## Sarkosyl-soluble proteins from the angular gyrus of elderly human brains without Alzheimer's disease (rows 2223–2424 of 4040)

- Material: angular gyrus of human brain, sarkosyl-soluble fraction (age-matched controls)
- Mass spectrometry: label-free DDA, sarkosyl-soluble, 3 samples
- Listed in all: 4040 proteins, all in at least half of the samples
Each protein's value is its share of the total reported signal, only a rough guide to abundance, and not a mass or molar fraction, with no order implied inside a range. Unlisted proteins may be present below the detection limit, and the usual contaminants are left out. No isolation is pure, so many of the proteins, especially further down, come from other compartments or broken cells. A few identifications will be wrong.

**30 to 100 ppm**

| gene | name |
| --- | --- |
| ABCC9 | ATP-binding cassette sub-family C member 9 |
| ABCF1 | ATP-binding cassette sub-family F member 1 |
| ABHD14B | Putative protein-lysine deacylase ABHD14B |
| ABHD6 | Monoacylglycerol lipase ABHD6 |
| ACADS | Short-chain specific acyl-CoA dehydrogenase, mitochondrial |
| ACE | Angiotensin-converting enzyme |
| ACOX3 | Peroxisomal acyl-coenzyme A oxidase 3 |
| ACTL6B | Actin-like protein 6B |
| ADAM11 | Disintegrin and metalloproteinase domain-containing protein 11 |
| ADH6 | Alcohol dehydrogenase 6 |
| AFDN | Afadin |
| ANKH | Mineralization regulator ANKH |
| ANP32E | Acidic leucine-rich nuclear phosphoprotein 32 family member E |
| APBA2 | Amyloid-beta A4 precursor protein-binding family A member 2 |
| ASPHD1 | Aspartate beta-hydroxylase domain-containing protein 1 |
| ATAT1 | Alpha-tubulin N-acetyltransferase 1 |
| ATXN10 | Ataxin-10 |
| B3GLCT | Beta-1,3-glucosyltransferase |
| BBOX1 | Gamma-butyrobetaine dioxygenase |
| BCAS1 | Breast carcinoma-amplified sequence 1 |
| BCKDK | Branched-chain alpha-ketoacid dehydrogenase kinase |
| BCLAF1 | Bcl-2-associated transcription factor 1 |
| BRINP1 | BMP/retinoic acid-inducible neural-specific protein 1 |
| BZW1 | eIF5-mimic protein 2 |
| C8orf82 | UPF0598 protein C8orf82 |
| CAMLG | Guided entry of tail-anchored proteins factor CAMLG |
| CBR3 | Carbonyl reductase [NADPH] 3 |
| CCDC47 | PAT complex subunit CCDC47 |
| CDC42BPA | Serine/threonine-protein kinase MRCK alpha |
| CDS2 | Phosphatidate cytidylyltransferase 2 |
| CES1 | Liver carboxylesterase 1 |
| CFH | Complement factor H |
| CHMP1B | Charged multivesicular body protein 1b |
| CIRBP | Cold-inducible RNA-binding protein |
| COL6A1 | Collagen alpha-1(VI) chain |
| COQ10B | Coenzyme Q-binding protein COQ10 homolog B, mitochondrial |
| COX7C | Cytochrome c oxidase subunit 7C, mitochondrial |
| CPT1C | Palmitoyl thioesterase CPT1C |
| CRACDL | CRACD-like protein |
| CRYZL1 | Quinone oxidoreductase-like protein 1 |
| CSPG5 | Chondroitin sulfate proteoglycan 5 |
| CTNNA1 | Catenin alpha-1 |
| CTTN | Src substrate cortactin |
| CUL4B | Cullin-4B |
| CYB5B | Cytochrome b5 type B |
| CYLD | Ubiquitin carboxyl-terminal hydrolase CYLD |
| CYP46A1 | Cholesterol 24-hydroxylase |
| DDHD2 | Triacylglycerol hydrolase DDHD2 |
| DDX19B | ATP-dependent RNA helicase DDX19B |
| DDX5 | Probable ATP-dependent RNA helicase DDX5 |
| DIAPH2 | Protein diaphanous homolog 2 |
| DLL3 | Delta-like protein 3 |
| DNAJB6 | DnaJ homolog subfamily B member 6 |
| DOC2A | Double C2-like domain-containing protein alpha |
| DTX3 | Probable E3 ubiquitin-protein ligase DTX3 |
| EARS2 | Nondiscriminating glutamyl-tRNA synthetase EARS2, mitochondrial |
| ECI1 | Enoyl-CoA delta isomerase 1, mitochondrial |
| EIF3I | Eukaryotic translation initiation factor 3 subunit I |
| EML2 | Echinoderm microtubule-associated protein-like 2 |
| ENAH | Protein enabled homolog |
| EPN1 | Epsin-1 |
| ERMN | Ermin |
| EXOC6B | Exocyst complex component 6B |
| FAM120A | Constitutive coactivator of PPAR-gamma-like protein 1 |
| FBL | rRNA 2'-O-methyltransferase fibrillarin |
| GET1 | Guided entry of tail-anchored proteins factor 1 |
| GET4 | Golgi to ER traffic protein 4 homolog |
| GFRA2 | GDNF family receptor alpha-2 |
| GGT5 | Glutathione hydrolase 5 proenzyme |
| GPC4 | Glypican-4 |
| GPNMB | Transmembrane glycoprotein NMB |
| GPSM1 | G-protein-signaling modulator 1 |
| GSTT1 | Glutathione S-transferase theta-1 |
| GTF2I | General transcription factor II-I |
| HACE1 | E3 ubiquitin-protein ligase HACE1 |
| HEATR5B | HEAT repeat-containing protein 5B |
| HNRNPLL | Heterogeneous nuclear ribonucleoprotein L-like |
| HSPA13 | Heat shock 70 kDa protein 13 |
| HSPG2 | Basement membrane-specific heparan sulfate proteoglycan core protein |
| IBA57 | Iron-sulfur cluster assembly factor IBA57, mitochondrial |
| IGHG3 | Immunoglobulin heavy constant gamma 3 |
| IPO11 | Importin-11 |
| ITGB4 | Integrin beta-4 |
| ITPK1 | Inositol-tetrakisphosphate 1-kinase |
| JAM3 | Junctional adhesion molecule C |
| KGD4 | Alpha-ketoglutarate dehydrogenase component 4 |
| LAMTOR2 | Ragulator complex protein LAMTOR2 |
| LAMTOR3 | Ragulator complex protein LAMTOR3 |
| LETMD1 | LETM1 domain-containing protein 1 |
| LGALS3BP | Galectin-3-binding protein |
| LMAN1 | Protein ERGIC-53 |
| LMO7 | LIM domain only protein 7 |
| LNPEP | Leucyl-cystinyl aminopeptidase |
| MAP6D1 | MAP6 domain-containing protein 1 |
| MARK1 | Serine/threonine-protein kinase MARK1 |
| MBOAT7 | Membrane-bound acylglycerophosphatidylinositol O-acyltransferase MBOAT7 |
| MGST1 | Microsomal glutathione S-transferase 1 |
| MOB4 | MOB-like protein phocein |
| MON1A | Vacuolar fusion protein MON1 homolog A |
| MPP7 | MAGUK p55 subfamily member 7 |
| MRGPRF | Mas-related G-protein coupled receptor member F |
| MTDH | Protein LYRIC |
| MTMR9 | Myotubularin-related protein 9 |
| MYOF | Myoferlin |
| NBAS | NBAS subunit of NRZ tethering complex |
| NCLN | BOS complex subunit NCLN |
| NDUFC2 | NADH dehydrogenase [ubiquinone] 1 subunit C2 |
| NECAB1 | N-terminal EF-hand calcium-binding protein 1 |
| NEK7 | Serine/threonine-protein kinase Nek7 |
| NOP58 | Nucleolar protein 58 |
| NQO1 | NAD(P)H dehydrogenase [quinone] 1 |
| NRAS | GTPase NRas |
| NSFL1C | NSFL1 cofactor p47 |
| NTPCR | Cancer-related nucleoside-triphosphatase |
| NUDT14 | Uridine diphosphate glucose pyrophosphatase NUDT14 |
| OLFML1 | Olfactomedin-like protein 1 |
| OSBPL2 | Oxysterol-binding protein-related protein 2 |
| PARS2 | Probable proline--tRNA ligase, mitochondrial |
| PGLS | 6-phosphogluconolactonase |
| PGM3 | Phosphoacetylglucosamine mutase |
| PHKB | Phosphorylase b kinase regulatory subunit beta |
| PICK1 | PRKCA-binding protein |
| PISD | Phosphatidylserine decarboxylase proenzyme, mitochondrial |
| PITHD1 | PITH domain-containing protein 1 |
| PLPP1 | Phospholipid phosphatase 1 |
| PLSCR4 | Phospholipid scramblase 4 |
| PLXNC1 | Plexin-C1 |
| PMPCB | Mitochondrial-processing peptidase subunit beta |
| PNN | Pinin |
| PPIL1 | Peptidyl-prolyl cis-trans isomerase-like 1 |
| PPP1R14A | Protein phosphatase 1 regulatory subunit 14A |
| PPP1R9B | Neurabin-2 |
| PPP2R2D | Serine/threonine-protein phosphatase 2A 55 kDa regulatory subunit B delta isoform |
| PREB | Guanine nucleotide-exchange factor SEC12 |
| PREX1 | Phosphatidylinositol 3,4,5-trisphosphate-dependent Rac exchanger 1 protein |
| PRKAR1B | cAMP-dependent protein kinase type I-beta regulatory subunit |
| PRMT1 | Protein arginine N-methyltransferase 1 |
| PSMA3 | Proteasome subunit alpha type-3 |
| PSMA7 | Proteasome subunit alpha type-7 |
| PSMB1 | Proteasome subunit beta type-1 |
| PSMB3 | Proteasome subunit beta type-3 |
| PTDSS1 | Phosphatidylserine synthase 1 |
| PTPN9 | Tyrosine-protein phosphatase non-receptor type 9 |
| PTPRE | Receptor-type tyrosine-protein phosphatase epsilon |
| PTPRF | Receptor-type tyrosine-protein phosphatase F |
| PTPRK | Receptor-type tyrosine-protein phosphatase kappa |
| PXK | PX domain-containing protein kinase-like protein |
| RAB6A | Ras-related protein Rab-6A |
| RAP1B | Ras-related protein Rap-1b |
| RBM39 | RNA-binding protein 39 |
| RCC1 | Regulator of chromosome condensation |
| RETREG2 | Reticulophagy regulator 2 |
| ROBO2 | Roundabout homolog 2 |
| S1PR1 | Sphingosine 1-phosphate receptor 1 |
| SAMHD1 | Deoxynucleoside triphosphate triphosphohydrolase SAMHD1 |
| SART3 | Spliceosome associated factor 3, U4/U6 recycling protein |
| SEPTIN10 | Septin-10 |
| SERPING1 | Plasma protease C1 inhibitor |
| SETD3 | Actin-histidine N-methyltransferase |
| SGTB | Small glutamine-rich tetratricopeptide repeat-containing protein beta |
| SH3PXD2A | SH3 and PX domain-containing protein 2A |
| SHANK2 | SH3 and multiple ankyrin repeat domains protein 2 |
| SIPA1L1 | Signal-induced proliferation-associated 1-like protein 1 |
| SIRPB1 | Signal-regulatory protein beta-1 isoform 3 |
| SLC15A2 | Solute carrier family 15 member 2 |
| SLC24A2 | Sodium/potassium/calcium exchanger 2 |
| SLC25A42 | Mitochondrial coenzyme A transporter SLC25A42 |
| SLC25A51 | Mitochondrial nicotinamide adenine dinucleotide transporter SLC25A51 |
| SLC35C2 | Solute carrier family 35 member C2 |
| SLC7A5 | Large neutral amino acids transporter small subunit 1 |
| SMARCA5 | SWI/SNF-related matrix-associated actin-dependent regulator of chromatin subfamily A member 5 |
| SMYD5 | Protein-lysine N-trimethyltransferase SMYD5 |
| SNX5 | Sorting nexin-5 |
| SNX9 | Sorting nexin-9 |
| SQSTM1 | Sequestosome-1 |
| SRP72 | Signal recognition particle subunit SRP72 |
| SRPRA | Signal recognition particle receptor subunit alpha |
| STAT3 | Signal transducer and activator of transcription 3 |
| SUN2 | SUN domain-containing protein 2 |
| TACO1 | Translational activator of cytochrome c oxidase 1 |
| TIAL1 | Nucleolysin TIAR |
| TIGAR | Fructose-2,6-bisphosphatase TIGAR |
| TIMM17B | Mitochondrial import inner membrane translocase subunit Tim17-B |
| TIMM23 | Mitochondrial import inner membrane translocase subunit Tim23 |
| TIMM29 | Mitochondrial import inner membrane translocase subunit Tim29 |
| TMEM11 | Transmembrane protein 11, mitochondrial |
| TMEM263 | Transmembrane protein 263 |
| TNS3 | Tensin-3 |
| TOMM34 | Mitochondrial import receptor subunit TOM34 |
| TOPAZ1 | Protein TOPAZ1 |
| TOR1A | Torsin-1A |
| TPM1 | Tropomyosin alpha-1 chain |
| UBE2M | NEDD8-conjugating enzyme Ubc12 |
| UFC1 | Ubiquitin-fold modifier-conjugating enzyme 1 |
| UFD1 | Ubiquitin recognition factor in ER-associated degradation protein 1 |
| UTRN | Utrophin |
| VAMP7 | Vesicle-associated membrane protein 7 |
| VKORC1L1 | Vitamin K epoxide reductase complex subunit 1-like protein 1 |
| VPS4B | Vacuolar protein sorting-associated protein 4B |
| WASF3 | Actin-binding protein WASF3 |
| WDFY3 | WD repeat and FYVE domain-containing protein 3 |
| ZFYVE1 | Zinc finger FYVE domain-containing protein 1 |